== Stt3A – Dolichyl-diphosphooligosaccharide--protein glycotransferase in Drosophila melanogaster ==

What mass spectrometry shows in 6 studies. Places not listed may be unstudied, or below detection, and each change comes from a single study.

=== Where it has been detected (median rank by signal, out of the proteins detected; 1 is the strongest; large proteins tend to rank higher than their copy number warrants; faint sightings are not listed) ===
- prepupa — no. 1800 of 6900 (1 study)
- larva — no. 2300 of 5100 (2 studies, 2000 to 2500)
- testis — no. 2900 of 5700 (1 study)

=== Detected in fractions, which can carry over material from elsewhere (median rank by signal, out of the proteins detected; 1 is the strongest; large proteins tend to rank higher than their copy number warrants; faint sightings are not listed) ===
- Kc167 cells, nucleus — no. 690 of 3600 (1 study)

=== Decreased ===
- dissected guts of adult male Drosophila melanogaster; P. entomophila infection (6 h) vs uninfected: 1.6× (n=5)
- dissected guts of adult male Drosophila melanogaster; P. entomophila infection (16 h) vs uninfected: 2.2× (n=5)
- dissected guts of adult female Drosophila melanogaster; P. entomophila infection (16 h) vs uninfected: 2.4× (n=5)
- whole third instar Drosophila melanogaster larvae; heterozygous dilp1 mutation vs mtDNA mutator alone: 1.5× (n=4)

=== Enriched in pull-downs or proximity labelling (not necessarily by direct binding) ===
- NeutrAvidin pull-downs of biotinylated proteins from fat body of Drosophila melanogaster larvae 6 h after wing imaginal disc ablation; Golgi Mgat2-TurboID vs cytosolic V5-TurboID labeling: 2.5× (n=3)
- NeutrAvidin pull-downs of biotinylated proteins from fat body of Drosophila melanogaster larvae 6 h after wing imaginal disc ablation; ER BirA*G3-ER vs cytosolic V5-TurboID labeling: 3× (n=3)
- NeutrAvidin pull-downs of biotinylated proteins from fat body of Drosophila melanogaster larvae 0 h after wing imaginal disc ablation; Golgi Mgat2-TurboID vs cytosolic V5-TurboID labeling: 2.8× (n=3)
- NeutrAvidin pull-downs of biotinylated proteins from fat body of Drosophila melanogaster larvae 0 h after wing imaginal disc ablation; ER BirA*G3-ER vs cytosolic V5-TurboID labeling: 3.2× (n=3)